Title: Probable phosphatase PSR2 (PSR2) in Saccharomyces cerevisiae

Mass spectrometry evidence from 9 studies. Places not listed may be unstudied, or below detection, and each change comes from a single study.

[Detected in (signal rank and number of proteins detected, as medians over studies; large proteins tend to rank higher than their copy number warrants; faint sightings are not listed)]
* cultured cells | rank 2300 of 3500 (7 studies, 880 to 3800)

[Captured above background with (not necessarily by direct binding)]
* TurboID-V5-Rts3 vs TurboID-V5-Envy, in streptavidin pull-downs from biotin-labelled Saccharomyces cerevisiae cells treated with rapamycin (200 ng/ml, 30 min): 2.4x (n=3)

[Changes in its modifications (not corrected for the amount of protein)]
* S95 phosphorylation (Q07949): nitrogen starvation vs exponential growth, wild type, in Saccharomyces cerevisiae wild-type cells grown in synthetic dextrose complete medium: 2.8x higher (n=6)
* Y103 phosphorylation (Q07949): nitrogen starvation vs exponential growth, wild type, in Saccharomyces cerevisiae wild-type cells grown in synthetic dextrose complete medium: 2.8x higher (n=6)